**Mus musculus Slc29a3, Equilibrative nucleoside transporter 3**

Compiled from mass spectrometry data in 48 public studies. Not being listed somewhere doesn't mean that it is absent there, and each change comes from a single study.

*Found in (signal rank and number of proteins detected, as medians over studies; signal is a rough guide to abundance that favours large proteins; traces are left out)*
  blood myeloid cells; no. 510 of 6000 (1 study)
  splenic red pulp macrophages; no. 1200 of 6400 (1 study)
  cultured microglia; no. 1500 of 7000 (1 study)
  microglia; no. 1600 of 6100 (8 studies, middle half 1500 to 2100)
  liver-recruited macrophages; no. 1600 of 4600 (1 study)
  IMG microglial cells; no. 2700 of 8100 (1 study)
  spinal cord macrophages; no. 2800 of 8400 (1 study)
  peritoneal macrophages; no. 3000 of 6800 (1 study)
  BV-2 cells; no. 3100 of 7100 (2 studies, 1400 to 4700)
  preosteoclasts; no. 2800 of 5600 (1 study)
  kidney; no. 3600 of 7000 (6 studies, 300 to 6000)
  cortex; no. 3600 of 6700 (1 study)
  bone marrow-derived macrophages; no. 3600 of 6200 (2 studies, 3300 to 3900)
  peritoneal exudate cells; no. 3300 of 4700 (1 study)
  AML cells; no. 3700 of 5600 (1 study)
  fibroblasts; no. 4500 of 7900 (1 study)
  kidney tubules; no. 4000 of 6100 (2 studies, 3700 to 4400)
  embryonic fibroblasts; no. 5000 of 8800 (1 study)
  spleen; no. 4900 of 8300 (5 studies, 3800 to 6000)
  immortalized bone marrow-derived macrophages; no. 4300 of 6300 (1 study)
  MIN6 cells; no. 5500 of 8300 (1 study)
  lung; no. 6400 of 9700 (1 study)

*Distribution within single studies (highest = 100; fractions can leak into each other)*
  microglia 100, cultured microglia 94, BV-2 cells 7
  fractions of 4T1 cells: motile vesicles 100, 2800 g pellet 74, blebbisomes 44, small extracellular vesicles 37, down to large extracellular vesicles 30

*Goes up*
  anti-CD40 (40 h) vs naive [B cells purified from lymph nodes of adult C57BL/6 mice]: 2.1-fold (n=3)
  anti-CD40 + IL-4 (40 h) vs naive [B cells purified from lymph nodes of adult C57BL/6 mice]: 1.5-fold (n=3)
  anti-IgM (40 h) vs naive [B cells purified from lymph nodes of adult C57BL/6 mice]: 4.8-fold (n=3)
  anti-IgM + anti-CD40 (40 h) vs naive [B cells purified from lymph nodes of adult C57BL/6 mice]: 4.4-fold (n=3)
  anti-IgM + anti-CD40 + IL-4 (40 h) vs naive [B cells purified from lymph nodes of adult C57BL/6 mice]: 1.8-fold (n=3)
  Compound 27 Elovl1 inhibitor (7 days) vs vehicle [membrane fraction of bone marrow cells from INR leukemic mice co-cultured with bone marrow endothelial cells]: 2.5-fold (n=3)
  CD3/CD28 activation for 24 h vs non-stimulated, empty vector [primary CD4+ T cells from mice transduced with an empty vector]: 2.8-fold (n=4)
  CD3/CD28 activation for 48 h vs non-stimulated, empty vector [primary CD4+ T cells from mice transduced with an empty vector]: 2.8-fold (n=4)
  CD3/CD28 stimulation for 48 h vs not stimulated, Foxk1 knockout [CD8+ T cells from wild-type mice]: 1.8-fold (n=4)
  4 weeks high-fat diet then 4 weeks chow vs 8 weeks regular chow [epididymal visceral white adipose tissue of mice]: quantified only in HFD then chow (n=5)
  Cln3Δex7/8 homozygous vs control, at 3 months of age [acutely isolated (CD11b MACS) microglia from mice]: 1.6-fold (n=5)
  spared nerve injury vs sham surgery, 14 days after [sciatic nerve of 4-week-old male mice]: 1.6-fold (n=6)

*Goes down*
  obese vs lean mice, ultracentrifugation-isolated AdEVs [adipocyte-derived extracellular vesicles from epididymal white adipose tissue of male C57BL/6J mice, isolated by ultracentrifugation]: quantified only in lean UC (n=4)
  TLR9 ligand added vs none, in wild-type B cells stimulated with anti-IgM and anti-CD40 [splenic CD23+ B cells from mice, purified and stimulated in vitro]: 1.8-fold (n=4)
  TLR9 ligand added vs none, in Rock1 knockout B cells stimulated with anti-IgM and anti-CD40 [splenic CD23+ B cells from mice, purified and stimulated in vitro]: 1.7-fold (n=4)
  LPS (24 h) vs untreated, in wild type cells [immortalized adult-derived mouse microglial (IMG) cells]: 1.9-fold (n=3)
  LPS (24 h) vs untreated, in Kdm5b knockout cells [immortalized adult-derived mouse microglial (IMG) cells]: 2-fold (n=3)
  APP NL-G-F knock-in vs wild type, 12 months old [CD11b-positive microglia isolated from cerebrum of mice]: 1.5-fold (n=3)

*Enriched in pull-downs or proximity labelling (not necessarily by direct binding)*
  LysoTag lysosome IP vs mock IP, wild-type VPS35 [anti-HA pull-downs from immortalized mouse embryonic fibroblasts]: 24-fold (n=6)
  LysoTag lysosome IP vs mock IP, VPS35 D620N [anti-HA pull-downs from immortalized mouse embryonic fibroblasts]: 61-fold (n=6)
  LysoTag lysosome IP vs mock IP [anti-HA pull-downs from homozygous VPS35 D620N knock-in mouse embryonic fibroblasts]: 8-fold (n=6)
  TMEM192-3xHA anti-HA LysoIP vs untagged background, cells without human APOE [anti-HA lysosome immunoprecipitates from mouse Neuro-2a neuroblastoma cells]: 32-fold (n=3)
  TMEM192-3xHA anti-HA LysoIP vs untagged background, cells expressing human APOE3 [anti-HA lysosome immunoprecipitates from mouse Neuro-2a neuroblastoma cells]: 14-fold (n=3)
  TMEM192-3xHA anti-HA LysoIP vs untagged background, cells expressing human APOE4 [anti-HA lysosome immunoprecipitates from mouse Neuro-2a neuroblastoma cells]: 23-fold (n=3)

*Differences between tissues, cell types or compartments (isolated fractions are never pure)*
  MoVes vs small EVs [extracellular vesicles from mouse 4T1 breast cancer cells]: 2.8-fold higher (n=3)
  MoVes vs large EVs [extracellular vesicles from mouse 4T1 breast cancer cells]: 2.9-fold higher (n=3)
  pDC vs cDC2 [Mus musculus]: 2.5-fold higher (n=4)

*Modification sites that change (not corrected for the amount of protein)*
  Y10 phosphotyrosine (Q99P65): Fgfr2 lacking exon 18 vs full-length Fgfr2 [mouse NMuMG mammary epithelial cells stably expressing the indicated construct]: 1.7-fold lower (n=3)